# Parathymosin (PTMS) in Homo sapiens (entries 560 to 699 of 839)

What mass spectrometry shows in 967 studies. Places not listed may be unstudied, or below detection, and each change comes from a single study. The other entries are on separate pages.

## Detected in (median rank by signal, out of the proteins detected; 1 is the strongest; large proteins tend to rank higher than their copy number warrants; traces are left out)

* H460 cells | #4300 of 6500 (1 study)
* NCI-H1568 cells | #4500 of 7200 (1 study)
* LP-1 cells | #4900 of 8100 (1 study)
* white matter | #4600 of 6900 (1 study)
* Flp-In T-REx 293 cells | #5400 of 8300 (1 study)
* NCI-H660 cells | #6500 of 9500 (1 study)

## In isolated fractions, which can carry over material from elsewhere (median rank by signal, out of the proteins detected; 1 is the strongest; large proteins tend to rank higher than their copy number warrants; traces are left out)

* SW480 cells, culture medium | #57 of 5100 (1 study)
* lung, soluble fraction | #63 of 2300 (1 study)
* stomach, ultrafiltrate below 10 kDa | #58 of 1700 (1 study)
* BEAS-2B cells, cytoplasm | #92 of 3800 (1 study)
* UL3 cells, acid-soluble proteins | #33 of 340 (1 study)
* hippocampus, lysis buffer extract | #140 of 4300 (1 study)
* hippocampus, RIPA buffer extract | #150 of 4200 (1 study)
* retina, lysis buffer extract | #160 of 4400 (1 study)
* liver, RIPA-soluble fraction | #120 of 2200 (1 study)
* liver, mitochondria | #64 of 520 (1 study)
* ASC52telo cells, extracellular vesicles | #180 of 3700 (1 study)
* fetal cortex cerebroids, cellular CHAPS-soluble fraction | #160 of 2700 (1 study)
* colorectal cancer cell lines, culture medium | #200 of 4100 (1 study)
* A549 cells, cytosol | #49 of 210 (1 study)
* A549 cells, cytosol (Homo sapiens with Influenza A virus) | #54 of 240 (1 study)
* HepaRG cells, culture medium | #98 of 640 (1 study)
* MDA-MB-231 cells, cytosol | #260 of 4200 (1 study)
* engineered vascular tissue, soluble extract | #380 of 8100 (1 study)
* lung microvascular endothelial cells, culture medium | #76 of 300 (1 study)
* iPSC-derived astrocytes, culture medium | #250 of 3100 (1 study)
* lung cancer cell lines, culture medium | #300 of 4100 (1 study)
* MDA-MB-231 cells, membranes | #330 of 4300 (1 study)
* primary hepatocytes, culture medium | #160 of 870 (1 study)
* LS1034 cells, culture medium | #420 of 5700 (1 study)
* BxPC-3 cells, culture medium | #290 of 2600 (1 study)
* PANC-1 cells, culture medium | #320 of 2800 (1 study)
* retina, RIPA buffer extract | #410 of 4600 (1 study)
* HEK293F cells, cytoplasm | #460 of 5700 (1 study)
* neuroblastoma xenograft, plasma membrane | #410 of 4300 (1 study)
* pancreatic ductal adenocarcinoma cells, secretome | #360 of 3100 (1 study)
* THP-1 macrophages, culture medium | #190 of 820 (2 studies, 55 to 320)
* Ewing sarcoma xenograft tumors, plasma membrane (Homo sapiens with Mus musculus) | #300 of 1800 (1 study)
* liver, RIPA-insoluble fraction | #270 of 1600 (1 study)
* fibroblasts, cytosol | #550 of 6100 (1 study)
* fibroblasts, cytosol (Homo sapiens with Murine respirovirus) | #590 of 5900 (1 study)
* iPSC-derived motor neurons, synaptosomes | #450 of 3300 (1 study)
* MIA PaCa-2 cells, culture medium | #400 of 2600 (2 studies, 400 to 410)
* cancer-associated fibroblasts, culture medium | #530 of 4100 (1 study)
* Huh7 cells, culture medium | #330 of 1400 (1 study)
* stem cells from human exfoliated deciduous teeth, culture medium | #420 of 2100 (1 study)
* vascular smooth muscle cells, extracellular vesicles | #570 of 3900 (1 study)
* dental pulp stem cells, culture medium | #450 of 2300 (1 study)
* HD-MB03 cells, nucleus | #440 of 2200 (1 study)
* BEAS-2B cells, nucleus | #580 of 3600 (1 study)
* brain, total lysate | #320 of 1100 (1 study)
* IMR-90 cells, soluble fraction | #860 of 7100 (1 study)
* NBL-S cells, plasma membrane | #720 of 4800 (1 study)
* pancreatic stellate cells, culture medium | #500 of 2100 (1 study)
* SH-SY5Y cells, plasma membrane | #790 of 4600 (1 study)
* bone marrow mesenchymal stromal cells, culture medium | #520 of 1900 (1 study)
* HS-5 cells, culture medium | #520 of 1900 (1 study)
* prostate cancer cells, culture medium | #740 of 3600 (2 studies, 180 to 1300)
* NGP cells, plasma membrane | #1100 of 5500 (1 study)
* pancreatic cancer cell lines, culture medium | #980 of 4100 (1 study)
* iPSC-derived astrocytes, extracellular vesicles | #960 of 3600 (1 study)
* iPSC-derived astrocytes, extracellular vesicles (Homo sapiens with JC polyomavirus) | #1000 of 3600 (1 study)
* HBEC34-KT cells, culture medium | #1300 of 5000 (1 study)

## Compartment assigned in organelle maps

* cytosol | U2OS cells, Flp-In 293 cells, HFFF2 cells, HEK293 cells, SGBS adipocytes, SGBS preadipocytes, CFBE41o- cells, A549 cells

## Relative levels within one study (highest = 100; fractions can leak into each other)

* prostate cancer cell lines 100, soft tissue cancer cell lines 60, bone cancer cell lines 57, endometrium cancer cell lines 52, down to haematopoietic and lymphoid cancer cell lines 11
* HCC1569 cells 100, BT-549 cells 67, HCC1187 cells 64, LCC2 cells 60, down to HCC70 cells 30
* HCC1937 cells 100, BT-549 cells 81, HCC1599 cells 52, SUM185PE cells 52, down to MDA-MB-468 cells 24
* cortical neurons 100, neural progenitor cells 77, induced pluripotent stem cells 12
* foreskin fibroblasts 100, embryoid bodies 90, induced pluripotent stem cells 28
* embryoid bodies 100, foreskin fibroblasts 64, embryonic stem cells 51
* Kasumi-1 cells 100, SET-2 cells 84, HEL92.1.7 cells 83, THP-1 cells 65, down to OCI-AML2 cells 12
* CCRF-HSB-2 cells 100, SUP-B15 cells 64, TALL-104 cells 61, CCRF-SB cells 60, down to COG-LL-319h cells 6
* TT cells 100, COR-L24 cells 91, KYSE-270 cells 10, SU.86.86 cells 8
* SK-N-AS cells 100, CAL-33 cells 46, HEK293T cells 30, Jurkat cells 12
* skull 100, vertebra 58, pelvis 38
* stromal vascular fraction 100, white adipose tissue 61, adipocytes 17
* HLE cells 100, SNU-387 cells 94, PH5CH hepatocytes 66, Huh7 cells 52, down to HepG2 cells 9
* LPS141 cells 100, NCI-H2030 cells 92, NCI-H1975 cells 74, BLM cells 66, down to Jurkat cells 5
* colorectal cancer cell lines culture medium 100, lung cancer cell lines culture medium 75, cancer-associated fibroblasts culture medium 48, pancreatic cancer cell lines culture medium 29
* MIA PaCa-2 cells 100, HPAC cells 85, PANC-1 cells 71, AsPC-1 cells 50, down to Panc 10.05 cells 5
* HLE cells 100, SNU-387 cells 93, PH5CH cells 65, Huh7 cells 52, down to HepG2 cells 9
* NCI-H23 cells culture medium 100, NCI-H1975 cells culture medium 32, NCI-H1437 cells culture medium 13
* pancreatic stellate cells 100, PANC-1 cells 44, PANC-1 and stellate cell co-culture 39
* KURAMOCHI cells 100, A2780 cells 99, CaOV3 cells 99, IGROV1 cells 72, down to ES-2 cells 18
* fractions of neural stem cells: cytosol 100, whole 95, nucleus 16
* K562 cells 100, MOLM-16 cells 44, NOMO-1 cells 12
* BT-549 cells 100, MCF10A cells 53, MDA-MB-231 cells 21
* fractions of MDA-MB-231 cells: large extracellular vesicles 100, small extracellular vesicles 3, motile vesicles 2, blebbisomes 1

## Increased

* gemcitabine (20 nM, 24 h) vs untreated [human A375 melanoma cells]: 3.4x (n=3)
* interferon alpha (500 U/mL, 16 h) vs untreated, in eGFP-expressing cells [human A549 cells with doxycycline-induced expression of a V5-tagged protein]: 1.7x (n=3)
* SARS-CoV-2 infection (24 h) vs uninfected [human A549-ACE2 cells]: 1.3x (n=2)
* doxycycline-induced EWSR1-FLI1 knockdown vs untreated [human A673 Ewing sarcoma cells with doxycycline-inducible EWSR1-FLI1 shRNA]: 1.6x (n=3)
* EBV infection (4 days) vs uninfected [primary B cells isolated from human peripheral blood and cultured]: 6.2x (n=3)
* EBV infection (7 days) vs uninfected [primary B cells isolated from human peripheral blood and cultured]: 9.6x (n=3)
* EBV infection (14 days) vs uninfected [primary B cells isolated from human peripheral blood and cultured]: 10x (n=3)
* EBV infection (28 days) vs uninfected [primary B cells isolated from human peripheral blood and cultured]: 8.8x (n=3)
* novel reassortant OROV infection vs mock [brain organoids derived from human induced pluripotent stem cells]: 2.4x (n=3)
* BT-549 triple-negative breast cancer cells vs non-tumorigenic MCF-10A cells [human BT-549 breast cancer cells vs human MCF-10A breast epithelial cells]: 1.9x (n=9)
* SARS-CoV-2 infection (24 h) vs mock [human Calu-3 cells]: 2x (n=3)
* cortical organoids (IDMA medium) vs undifferentiated iPSCs [10-week cortical organoids differentiated from human induced pluripotent stem cells vs human induced pluripotent stem cells (UCLiOO017-A-1 line)]: 5.8x (n=3)
* Plasmax vs DMEM culture medium [human CRL-1620 brain cancer cells]: 2.4x (n=3)
* Plasmax vs EMEM culture medium [human CRL-1620 brain cancer cells]: 3.9x (n=3)
* 14 days of differentiation (PBS) vs undifferentiated [human neural stem cells differentiated in culture for 14 days vs human neural stem cells in culture]: 1.8x (n=3)
* embryoid bodies vs iPSCs [embryoid bodies differentiated from human hi12 iPSCs vs human hi12 induced pluripotent stem cells]: 3.1x (n=3)
* embryoid body differentiation vs undifferentiated stem cells [embryoid bodies differentiated from human H9 embryonic stem cells vs human H9 embryonic stem cells]: 1.9x (n=3)
* polychromatophilic stage vs late basophilic stage [FACS-sorted erythroid cells from in vitro differentiation of human CD34+ hematopoietic stem and progenitor cells]: 2.4x (n=4)
* orthochromatic stage vs polychromatophilic stage [FACS-sorted erythroid cells from in vitro differentiation of human CD34+ hematopoietic stem and progenitor cells]: 2.1x (n=4)
* doxycycline-induced EWSR1-ERG knockdown vs untreated [human EW-3 Ewing sarcoma cells with doxycycline-inducible EWSR1-ERG shRNA]: 1.6x (n=3)
* doxycycline-induced EWSR1-FLI1 knockdown vs untreated [human EW-7 Ewing sarcoma cells with doxycycline-inducible EWSR1-FLI1 shRNA]: 1.7x (n=3)
* neoplastic parenchyma vs histologically healthy acinar parenchyma [microdissected parenchymal regions of pancreas from pancreatic ductal adenocarcinoma patients]: 17x (n=9)
* 5 µM FRB44 vs untreated [patient-derived GNS166 glioma stem cells cultured as adherent neural stem cell cultures]: 4x (n=4)
* 5 µM FRB56 vs untreated [patient-derived GNS166 glioma stem cells cultured as adherent neural stem cell cultures]: 3.4x (n=4)
* gefitinib-resistant HCC827/GR vs parental HCC827 [human HCC827 lung adenocarcinoma cells]: 1.7x (n=3)
* MRPS27 knockout vs wild type [human HEK293 cells]: 2.8x (n=4)
* MRPS31 knockout vs wild type [human HEK293 cells]: 2.2x (n=4)
* HNF4A DNA-binding domain deletion vs wild type, at day 9 [hepatic progenitor cells (day 9 of differentiation) derived from human embryonic stem cells]: 1.9x (n=4)
* venetoclax-azacitidine resistant subline vs parental [human HL-60 acute myeloid leukemia cells]: 5.7x (n=4)
* sodium butyrate (0.5 mM, 5 days) vs undifferentiated [human HL-60 clone 15 cells]: 3x (n=4)
* sodium butyrate plus IL-5 (5 days) vs undifferentiated [human HL-60 clone 15 cells]: 4.1x (n=4)
* Inflachromene (5 days) vs untreated [proliferative early-passage human IMR90 lung fibroblasts]: 1.7x (n=3)
* hydrogen peroxide (2 h, lysed 24 h later) vs untreated [proliferative early-passage human IMR90 lung fibroblasts]: 1.5x (n=3)
* induced hepatocytes vs iPSCs, both control [induced hepatocytes differentiated from human iPSCs in culture vs human induced pluripotent stem cells]: 3.8x (n=5)
* Ngn2-induced neurons (18 days) vs hiPSCs [human hiPSC-derived Ngn2-induced neurons vs human hiPSCs]: 2.2x (n=2)
* day 1 vs day 0 of neuronal differentiation [H9 human embryonic stem cells differentiating into induced neurons by NGN2 induction]: 1.8x (n=2)
* day 2 vs day 0 of neuronal differentiation [H9 human embryonic stem cells differentiating into induced neurons by NGN2 induction]: 2.2x (n=2)
* day 4 vs day 0 of neuronal differentiation [H9 human embryonic stem cells differentiating into induced neurons by NGN2 induction]: 3.6x (n=2)
* day 6 vs day 0 of neuronal differentiation [H9 human embryonic stem cells differentiating into induced neurons by NGN2 induction]: 4.3x (n=2); this study has 3 more such comparisons
* 9 days of differentiation vs undifferentiated iPSCs [human iPSC-derived NGN2-induced glial-free excitatory neurons (igNeurons) differentiated from iPSCs]: 3x (n=3)
* day 40 neurons vs undifferentiated iPSCs [human iPSC-derived NGN2-induced glial-free excitatory neurons (igNeurons) differentiated from iPSCs]: 2.1x (n=3)
* day 7 of neuronal induction vs undifferentiated iPSCs [human iPSC-derived cells carrying doxycycline-inducible NGN2, cultured feeder-free]: 5.1x (n=3)
* day 14 of neuronal induction vs undifferentiated iPSCs [human iPSC-derived cells carrying doxycycline-inducible NGN2, cultured feeder-free]: 3.2x (n=3)
* day 17 of differentiation vs day 0 [human induced pluripotent stem cells differentiated into keratinocytes in culture]: 3x (n=5)
* day 7 of neuronal differentiation vs undifferentiated iPSCs [human KOLF2.1J iPSCs differentiated into neurons in culture]: 2.2x (n=5)
* day 10 of neuronal differentiation vs undifferentiated iPSCs [human KOLF2.1J iPSCs differentiated into neurons in culture]: 3.2x (n=5)
* day 14 of neuronal differentiation vs undifferentiated iPSCs [human KOLF2.1J iPSCs differentiated into neurons in culture]: 4.4x (n=5)
* day 21 of neuronal differentiation vs undifferentiated iPSCs [human KOLF2.1J iPSCs differentiated into neurons in culture]: 2.8x (n=5)
* day 28 of neuronal differentiation vs undifferentiated iPSCs [human KOLF2.1J iPSCs differentiated into neurons in culture]: 4.8x (n=5)
* day 4 of differentiation vs day 0 iPSCs [human Ff-I01 iPSCs differentiated into hepatocyte-like cells in 2D culture]: 3.6x (n=2)
* day 7 of differentiation vs day 0 iPSCs [human Ff-I01 iPSCs differentiated into hepatocyte-like cells in 2D culture]: 3.8x (n=3)
* day 9 of differentiation vs day 0 iPSCs [human Ff-I01 iPSCs differentiated into hepatocyte-like cells in 2D culture]: 3.3x (n=3)